Helicobacter pylori infA, Translation initiation factor IF-1 [P65109]

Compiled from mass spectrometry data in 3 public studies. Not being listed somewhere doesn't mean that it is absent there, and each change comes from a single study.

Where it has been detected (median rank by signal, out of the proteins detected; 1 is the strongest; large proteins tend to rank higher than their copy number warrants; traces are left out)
• cultured cells: no. 620 of 1100 (3 studies, 120 to 620)

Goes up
• trypsin shaving vs no trypsin, 30 min, unfixed cells, in shaving supernatant of live Helicobacter pylori strain J99 cells: 2.3× (n=4)
• trypsin shaving vs no trypsin, 10 min, PFA-fixed cells, in shaving supernatant of live Helicobacter pylori strain J99 cells: 1.7× (n=4)
• trypsin shaving vs no trypsin, 30 min, PFA-fixed cells, in shaving supernatant of live Helicobacter pylori strain J99 cells: 2.1× (n=4)

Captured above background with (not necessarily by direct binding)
• Metro-P3 probe pull-down vs DMSO, in avidin pull-downs of probe-labelled Helicobacter pylori 26695 cells: 2.4× (n=3)